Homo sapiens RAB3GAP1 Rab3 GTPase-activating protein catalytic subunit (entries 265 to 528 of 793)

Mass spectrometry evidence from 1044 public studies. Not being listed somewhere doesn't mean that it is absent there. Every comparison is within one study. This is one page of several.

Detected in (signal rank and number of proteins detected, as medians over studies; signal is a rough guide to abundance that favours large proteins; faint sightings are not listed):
CD4+CCR6+ T cells  no. 1700 of 5000 (1 study)
RPMI-8226 cells  no. 1900 of 6200 (2 studies, 1300 to 2500)
Huh7 cells  no. 2100 of 7400 (9 studies, middle half 1500 to 2500)
A549-ACE2 cells  no. 1800 of 5700 (3 studies, 1300 to 2300)
OCI-AML2 cells  no. 1800 of 5200 (2 studies, 1600 to 1900)
neutrophils  no. 1400 of 3200 (3 studies, 1300 to 2100)
coronary artery smooth muscle cells  no. 1500 of 3600 (2 studies, 1400 to 1600)
pancreatic cancer cells  no. 2100 of 7000 (2 studies, 1900 to 2200)
SeAx cells  no. 1500 of 3500 (1 study)
MO3.13 cells  no. 1400 of 3200 (1 study)
synovial fibroblasts  no. 1900 of 6000 (1 study)
iPSC-derived endothelial cells  no. 2000 of 6700 (1 study)
BT-549 cells  no. 1900 of 5900 (4 studies, 1200 to 2400)
EGI-1 cells  no. 1900 of 5800 (1 study)
bronchoalveolar lavage fluid  no. 1700 of 4600 (1 study)
mammary epithelial and breast cancer cell lines  no. 1600 of 4300 (1 study)
NB4 cells  no. 1800 of 4900 (2 studies, 1700 to 1900)
A549 cells (Homo sapiens with Severe acute respiratory syndrome coronavirus 2)  no. 2000 of 6000 (2 studies, 1900 to 2000)
VL-17A cells  no. 2000 of 6100 (1 study)
NCI-H1975 cells  no. 1900 of 5500 (2 studies, 1300 to 2500)
HEK293 cells  no. 2000 of 6100 (43 studies, middle half 1700 to 2900)
skin organoid epidermis  no. 2100 of 7100 (1 study)
EBC-1 cells  no. 2100 of 7100 (1 study)
OVCAR-3 cells  no. 2400 of 8700 (2 studies, 2300 to 2400)
perirhinal cortex  no. 1800 of 4900 (1 study)
liver sinusoidal endothelial cells  no. 2100 of 6800 (1 study)
keratinocytes  no. 1600 of 4100 (6 studies, 1000 to 2100)
bronchial epithelial cells  no. 1700 of 4600 (2 studies, 990 to 2500)
intestinal epithelial cell monolayers  no. 1900 of 5500 (1 study)
SW480 and SW620 cells  no. 1500 of 3700 (1 study)
ovarian tumor  no. 2200 of 7300 (3 studies, 1700 to 2700)
MKL-1 cells (Homo sapiens with Merkel cell polyomavirus)  no. 1600 of 3900 (1 study)
myotubes  no. 1800 of 4800 (1 study)
H460 cells  no. 2100 of 6500 (1 study)
ERα-CALUX cells  no. 1800 of 4700 (1 study)
olfactory bulb  no. 1300 of 2700 (1 study)
lung tumor  no. 1900 of 5700 (4 studies, 1400 to 4800)
N/TERT-1 keratinocytes  no. 2100 of 6900 (1 study)
induced pluripotent stem cells  no. 2300 of 7700 (15 studies, middle half 1600 to 2800)
MDA-MB-231 cells  no. 1800 of 4900 (31 studies, middle half 1400 to 2300)
HCT116 cells  no. 2000 of 5700 (28 studies, middle half 1500 to 2400)
CA1 region of hippocampus  no. 1900 of 5300 (1 study)
adrenal gland  no. 2200 of 6900 (2 studies, 2000 to 2300)
SK-N-BE(2) cells (Homo sapiens with Human alphaherpesvirus 3)  no. 1900 of 5600 (1 study)
A549 cells  no. 2100 of 6400 (25 studies, middle half 1600 to 2400)
RD cells  no. 2300 of 7700 (2 studies, 2200 to 2400)
Flp-In T-REx 293 cells  no. 2400 of 8300 (1 study)
IMR-32 cells  no. 1500 of 3200 (1 study)
SK-N-SH cells (Homo sapiens with Japanese encephalitis virus)  no. 1500 of 3200 (1 study)
enteroids  no. 2100 of 6300 (1 study)
KURAMOCHI cells  no. 1900 of 5100 (1 study)
lung  no. 2100 of 6700 (4 studies, 1300 to 2800)
fibroblasts  no. 2000 of 5700 (6 studies, 600 to 3200)
lung microvascular endothelial cells  no. 1800 of 4600 (1 study)
Caco-2 cells  no. 1900 of 5200 (5 studies, 1700 to 3300)
SK-N-SH cells (Homo sapiens with West Nile virus)  no. 1500 of 3200 (1 study)
K562 cells  no. 2100 of 6000 (22 studies, middle half 1500 to 2400)
temporal cortex  no. 1800 of 4800 (2 studies, 1800 to 1900)
skeletal muscle fibers  no. 1400 of 2800 (2 studies, 650 to 2200)
mammary xenograft tumor (Homo sapiens with Mus musculus)  no. 2400 of 8100 (1 study)
NCI-H2030 cells  no. 2000 of 5600 (2 studies, 1700 to 2300)
C-28/I2 cells  no. 1700 of 3800 (1 study)
GAMG cells  no. 2300 of 7000 (2 studies, 2000 to 2600)
SK-BR-3 cells  no. 2000 of 5700 (2 studies, 1300 to 2800)
SW1463 cells  no. 2500 of 8600 (1 study)
H4 cells  no. 1900 of 5100 (1 study)
iPSC-derived neurons  no. 2200 of 6800 (6 studies, 1300 to 3000)
MCF7-TR cells  no. 1500 of 3100 (1 study)
BLM cells  no. 2400 of 7700 (1 study)
right atrium  no. 2000 of 5200 (2 studies, 1700 to 2300)
iPSC-derived dopaminergic neurons  no. 2600 of 8800 (1 study)
PL45 cells  no. 1400 of 2500 (1 study)
SK-N-SH cells  no. 1600 of 3300 (1 study)
LX-2 cells  no. 2300 of 7300 (2 studies, 1500 to 3100)
liver endothelial cells  no. 2500 of 8400 (1 study)
AGS cells  no. 2000 of 5300 (3 studies, 1900 to 2300)
germinal vesicle oocytes  no. 2100 of 6000 (1 study)
proximal tubular epithelial cells  no. 2200 of 6400 (1 study)
glioma stem cells  no. 2300 of 7000 (3 studies, 2200 to 3300)
blood outgrowth endothelial cells  no. 2500 of 8300 (1 study)
prostate tumor orthograft (Homo sapiens with Mus musculus)  no. 1500 of 3000 (1 study)
T47D cells  no. 2100 of 5600 (5 studies, 1400 to 2700)
LM3 cells  no. 2000 of 5300 (1 study)
H441 cells  no. 2400 of 7700 (2 studies, 2100 to 2700)
HEK293T cells (Homo sapiens with Severe acute respiratory syndrome coronavirus 2)  no. 2000 of 5200 (1 study)
NT2-D1 cells  no. 1900 of 4800 (1 study)
cardiac fibroblasts  no. 1400 of 2400 (1 study)
EA.hy926 cells  no. 2500 of 7900 (2 studies, 2300 to 2600)
induced hepatocytes  no. 2100 of 5900 (1 study)
subcutaneous adipose tissue  no. 1700 of 3900 (1 study)
SEM cells  no. 2500 of 8100 (1 study)
OPM-2 cells  no. 2500 of 8100 (1 study)
SNU-C5 cells (Homo sapiens with Escherichia coli)  no. 2700 of 9100 (1 study)
granulosa cells  no. 1800 of 4000 (4 studies, 1500 to 2100)
HEK293T cells  no. 2100 of 5500 (42 studies, middle half 1800 to 2400)
Ewing sarcoma xenograft tumors (Homo sapiens with Mus musculus)  no. 2100 of 5600 (1 study)
DKFZ-BT66 cells  no. 2100 of 5700 (1 study)
HPDE cells  no. 1400 of 2500 (1 study)
microglia  no. 2400 of 7200 (1 study)
kidney tubulointerstitium  no. 2400 of 6800 (1 study)
SiHa cells (Homo sapiens with Human papillomavirus type 16)  no. 1800 of 3900 (1 study)
frontal cortex  no. 1700 of 3700 (3 studies, 750 to 3300)
temporal lobe  no. 1800 of 3800 (1 study)
telencephalic organoids  no. 2200 of 5900 (1 study)
left ventricle  no. 2300 of 6200 (3 studies, 2100 to 3100)
umbilical vein endothelial cells  no. 2100 of 5600 (4 studies, 1900 to 2500)
U2OS cells  no. 2100 of 5200 (18 studies, middle half 1800 to 2300)
trophoblast stem cells  no. 2100 of 5200 (2 studies, 1500 to 2700)
Huh1 cells  no. 2200 of 5900 (2 studies, 910 to 3500)
NBL-S cells  no. 1800 of 3900 (1 study)
pancreatic tumor  no. 2600 of 8200 (2 studies, 2200 to 3000)
blood neutrophils  no. 1800 of 3800 (5 studies, 910 to 2200)
QBI-293 cells  no. 2400 of 7000 (1 study)
ECRF24 cells  no. 1700 of 3300 (1 study)
WaGa cells (Homo sapiens with Merkel cell polyomavirus)  no. 1900 of 4200 (1 study)
LOUCY cells  no. 1800 of 3600 (1 study)
craniopharyngioma  no. 1800 of 3600 (1 study)
kidney cortex  no. 2300 of 6200 (1 study)
HEL cells  no. 2200 of 5500 (1 study)
OVSAHO cells  no. 2100 of 5000 (1 study)
naive T cells  no. 2200 of 5400 (1 study)
143B cells  no. 2000 of 4500 (1 study)
NIH:OVCAR-3 cells  no. 2100 of 4900 (1 study)
HMC3 cells  no. 2600 of 8100 (2 studies, 1900 to 3300)
left atrium  no. 2100 of 5300 (1 study)
AC16 cells  no. 2400 of 6500 (2 studies, 2200 to 2500)
SK-MEL-239 cells  no. 2000 of 4700 (1 study)
A375 cells  no. 2300 of 6000 (12 studies, middle half 2100 to 2700)
DKFZ-BT40 cells  no. 2200 of 5600 (1 study)
HT-1080 cells  no. 2100 of 5000 (5 studies, 1400 to 3200)
Caki-1 cells  no. 1700 of 3400 (1 study)
dermal microvascular endothelial cells  no. 2400 of 6700 (2 studies, 2100 to 2700)
A431 cells  no. 2600 of 8000 (2 studies, 2400 to 2900)
SK-MEL-147 cells  no. 2600 of 8000 (1 study)
Calu-3 cells  no. 2600 of 7400 (2 studies, 2300 to 2800)
cerebral organoids  no. 2300 of 6100 (6 studies, 1200 to 3300)
KGN cells  no. 1900 of 4100 (3 studies, 1800 to 1900)
T-ALL cells  no. 2600 of 7500 (1 study)
T-REx-293 cells  no. 2500 of 7100 (2 studies, 1700 to 3300)
Panc-1 cells  no. 2400 of 6600 (5 studies, 1200 to 2600)
A549-ACE2 cells (Homo sapiens with Severe acute respiratory syndrome-related coronavirus)  no. 2300 of 5700 (1 study)
pancreatic tumor epithelium  no. 1700 of 3200 (1 study)
SNU-C5 cells  no. 2700 of 8000 (1 study)
MDA-MB-415 cells  no. 1900 of 4000 (1 study)
endothelial colony forming cells  no. 2700 of 8300 (1 study)
BT-474 cells  no. 2300 of 5800 (4 studies, 1600 to 3200)
MOLM-13 cells  no. 2300 of 5800 (3 studies, 1700 to 3100)
2102Ep cells  no. 1700 of 3200 (1 study)
high-grade glioma  no. 2000 of 4600 (1 study)
astrocytes (Homo sapiens with Severe acute respiratory syndrome coronavirus 2)  no. 2300 of 5600 (1 study)
macrophages  no. 1800 of 3600 (2 studies, 1700 to 2000)
colon  no. 2300 of 5600 (2 studies, 2200 to 2400)
brain endothelial cells  no. 2800 of 8500 (1 study)
NCH82 cells  no. 1600 of 2600 (1 study)
SK-OV-3 cells  no. 2000 of 4400 (4 studies, 1600 to 2300)
Capan-2 cells  no. 1800 of 3700 (2 studies, 1600 to 2100)
thymus  no. 1700 of 3100 (1 study)
monocytes  no. 1900 of 3900 (1 study)
HFF-1 cells (Homo sapiens with Monkeypox virus)  no. 1700 of 3000 (1 study)
HMy2.C1R cells  no. 2700 of 7700 (1 study)
iPS cells  no. 1900 of 3800 (4 studies, 1700 to 2400)
bladder cancer cell lines  no. 2100 of 4900 (1 study)
BT40 cells  no. 2100 of 4600 (1 study)
articular chondrocytes  no. 2600 of 7200 (1 study)
Ramos cells  no. 2100 of 4500 (5 studies, 1200 to 2500)
HLE-B3 cells  no. 2100 of 4600 (1 study)
cardiac endothelial cells  no. 2800 of 8400 (1 study)
Mast97 cells  no. 2900 of 8700 (1 study)
AML blasts  no. 2300 of 5800 (2 studies, 2300 to 2400)
SK-N-BE(2) cells  no. 2500 of 6600 (2 studies, 2100 to 2900)
neuroepithelial stem cells  no. 1800 of 3200 (1 study)
MAST109 cells  no. 2900 of 8700 (1 study)
prostate cancer organoids  no. 2600 of 7100 (1 study)
QH cells  no. 1800 of 3500 (1 study)
memory T cells  no. 2300 of 5500 (1 study)
MFM223 and MDA-MB-231 cells  no. 2600 of 6900 (1 study)
MCF-7 cells  no. 2500 of 6600 (17 studies, middle half 1700 to 3000)
kidney endothelial cells  no. 2900 of 8500 (1 study)
induced regulatory T cells  no. 1800 of 3500 (1 study)
brain microvascular endothelial cells  no. 2200 of 4900 (5 studies, 1900 to 2800)
LNCaP cells  no. 2500 of 6300 (5 studies, 1500 to 2600)
HUVEC  no. 2500 of 6500 (5 studies, 1400 to 3000)
urothelial tumoroids  no. 1900 of 3800 (1 study)
iPSC-derived astrocytes  no. 2600 of 6800 (4 studies, 2100 to 3900)
aortic endothelial cells  no. 2500 of 6100 (2 studies, 1800 to 3200)
lung endothelial cells  no. 2900 of 8500 (1 study)
HPB-ALL cells  no. 1800 of 3200 (1 study)
OCI cells  no. 1700 of 2900 (1 study)
astrocytes (Homo sapiens with Human immunodeficiency virus 1 with Severe acute respiratory syndrome coronavirus 2)  no. 2400 of 5600 (1 study)
HPAF-II cells  no. 2200 of 4900 (1 study)
MNT-1 cells  no. 2400 of 5800 (2 studies, 1800 to 3000)
NUGC cells  no. 1500 of 2200 (1 study)
Caki-2 cells  no. 1800 of 3300 (1 study)
DU145 cells  no. 2500 of 6200 (2 studies, 2200 to 2800)
HCC1937 cells  no. 2000 of 4100 (1 study)
H1792 cells  no. 1700 of 2900 (1 study)
GP2d cells  no. 2500 of 6200 (1 study)
HepG2 cells  no. 2500 of 6200 (19 studies, middle half 2000 to 3100)
intestinal organoid monolayers (Homo sapiens with microbial community)  no. 2500 of 6300 (1 study)
peripheral blood leukocytes  no. 2000 of 4100 (1 study)
MKN cells  no. 1500 of 2200 (1 study)
dermal lymphatic endothelial cells  no. 2200 of 4600 (1 study)
iPSC-derived macrophages  no. 2300 of 5300 (3 studies, 2300 to 2700)
U251 cells  no. 2400 of 5400 (3 studies, 2000 to 2600)
HT-29 cells  no. 2900 of 8300 (4 studies, 1700 to 3700)
bone marrow mesenchymal progenitor cells  no. 1900 of 3500 (1 study)
motor cortex  no. 1800 of 3000 (1 study)
SU.86.86 cells  no. 2900 of 7900 (1 study)
gastric cancer cell lines  no. 2800 of 7500 (1 study)
LNCaP AI cells  no. 2700 of 6700 (1 study)
neuroblastoma cells  no. 2000 of 3800 (1 study)
LN-18 cells  no. 1600 of 2300 (1 study)
CD4+ T cells  no. 2900 of 7700 (2 studies, 2000 to 3800)
CaOV3 cells  no. 2300 of 5000 (1 study)
neural progenitor cells  no. 2700 of 6500 (4 studies, 1300 to 3300)
UMRC-2 cells  no. 1600 of 2400 (1 study)
OV81.2 cells  no. 2800 of 7200 (1 study)
ACH-3P cells  no. 1700 of 2600 (1 study)
H4 neuroglioma cells  no. 2000 of 3500 (1 study)
HSMM-C3 cells  no. 2100 of 4100 (1 study)
SUP-T1 cells  no. 1900 of 3100 (1 study)
Ishikawa cells  no. 2700 of 6800 (1 study)
colon organoids  no. 2500 of 5400 (2 studies, 1500 to 3400)
KCNR cells  no. 3100 of 8700 (1 study)
astrocytes  no. 2300 of 4800 (2 studies, 2200 to 2400)
chronic lymphocytic leukemia cells  no. 2100 of 3800 (3 studies, 1300 to 2200)
pancreatic islets  no. 2300 of 4700 (3 studies, 2200 to 2500)
medulla oblongata  no. 1800 of 2900 (1 study)
double-positive cells  no. 2600 of 5800 (1 study)
glioblastoma stem cells  no. 2000 of 3400 (1 study)
PEER cells  no. 2000 of 3400 (1 study)
brain  no. 2400 of 4900 (4 studies, 1700 to 3100)
neural stem cells  no. 3100 of 8400 (2 studies, 2300 to 3900)
SW1710 cells  no. 1700 of 2500 (1 study)
HD-MB03 cells  no. 2200 of 4300 (2 studies, 2000 to 2400)
circulating osteoprogenitor cells  no. 1800 of 2900 (1 study)
MOLT-16 cells  no. 2000 of 3400 (1 study)
iPSC-derived midbrain dopaminergic neurons  no. 2800 of 6800 (2 studies, 2500 to 3100)
parietal cortex  no. 2100 of 3700 (1 study)
SW480 cells  no. 2800 of 6900 (7 studies, 1600 to 4100)
cartilage chondrocytes  no. 1900 of 3100 (1 study)
trophectoderm-like cells  no. 3200 of 8600 (1 study)
KMS-34 cells  no. 2300 of 4700 (1 study)
interventricular septum  no. 2500 of 5400 (1 study)
sperm  no. 2400 of 5000 (3 studies, 1200 to 3000)
liver spheroids  no. 2600 of 5900 (1 study)
cardiac organoids  no. 2800 of 6600 (1 study)
22Rv1 cells  no. 2600 of 6000 (4 studies, 2600 to 2900)
neural stem cell spheroids  no. 1800 of 2600 (1 study)
adipocytes  no. 1900 of 3000 (1 study)
H226 cells  no. 1900 of 3100 (1 study)
HMEC-1 cells  no. 2000 of 3300 (1 study)
mobilized peripheral blood CD34+ cells  no. 3100 of 8300 (1 study)
cytotrophoblast progenitor cells  no. 1900 of 2900 (1 study)
cerebellum  no. 2100 of 3700 (4 studies, 1500 to 2200)
ES-2 cells  no. 2400 of 4800 (1 study)
breast tumor  no. 2400 of 4700 (4 studies, 1800 to 2900)
IMR-90 cells  no. 3000 of 7500 (1 study)
neurons  no. 2600 of 5800 (1 study)
Merkel cell carcinoma xenograft tumor (Homo sapiens with Mus musculus)  no. 3600 of 11000 (1 study)
LPS141 cells  no. 2800 of 6600 (1 study)
HSB-2 cells  no. 2000 of 3300 (1 study)
NCI-H292 cells  no. 2700 of 6000 (1 study)
glioblastoma tumor  no. 2000 of 3100 (1 study)